Glucose 1,6-bisphosphate

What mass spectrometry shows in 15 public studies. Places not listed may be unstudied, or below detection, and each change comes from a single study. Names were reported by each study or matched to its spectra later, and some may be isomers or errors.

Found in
• mother bulb (Corydalis yanhusuo)  1 study
• son bulb (Corydalis yanhusuo)  1 study
• fruit (Eriobotrya japonica)  1 study
• blood serum (Homo sapiens)  1 study
• feces (Homo sapiens)  1 study
• blood plasma (Homo sapiens)  1 study
• blood plasma (Mus musculus)  1 study
• podocytes (Mus musculus)  1 study
• kidney (Mus musculus)  1 study
• dorsal root ganglion (Mus musculus)  1 study
• cortex (Mus musculus)  1 study
• hippocampus (Mus musculus)  1 study
• colon (Mus musculus)  1 study
• fruit (Prunus armeniaca)  1 study
• cerebral cortex (Rattus norvegicus)  1 study
• right atrium (Rattus norvegicus)  1 study

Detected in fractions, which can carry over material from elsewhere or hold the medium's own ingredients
• reactor water, culture medium (microbial community)  1 study

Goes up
• ischemia-reperfusion injury vs sham [kidney of adult male C57BL/6 mice]: 4.4× (n=4)
• maturity period vs expansion period [mother bulbs of field-grown Corydalis yanhusuo]: 1.5× (n=3)
• insulin pre-perfusion before ischemia and reperfusion vs ischemia and reperfusion without insulin [right atrial tissue of ex vivo Langendorff-perfused rat hearts]: 4.9× (n=3)

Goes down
• post-stroke depression model vs sham operation [brain cortex of rats]: 2.8× (n=6)
• colorectal cancer vs healthy controls [human feces]: 2.1× (n=30)